## Danio rerio si:dkey-7j14.6, Si:dkey-7j14.6

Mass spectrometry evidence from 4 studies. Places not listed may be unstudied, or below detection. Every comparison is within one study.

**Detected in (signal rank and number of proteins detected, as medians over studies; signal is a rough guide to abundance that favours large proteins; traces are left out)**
- embryo [no. 1900 of 3800 (1 study)]
- liver [no. 3500 of 5200 (1 study)]
- atrium [no. 3700 of 5300 (1 study)]
- PAC2 cells [no. 4300 of 6400 (1 study)]

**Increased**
- day 14 (stationary phase) vs day 8 (exponential phase), in zebrafish PAC2 embryonic cell line cultured cells: 3.9× (n=4)
- day 28 (late stationary phase) vs day 4 (early exponential phase), in zebrafish PAC2 embryonic cell line cultured cells: 6.1× (n=3)
- day 18 (early stationary phase) vs day 7 (mid-exponential phase), in zebrafish PAC2 embryonic cell line cultured cells: 2.6× (n=3)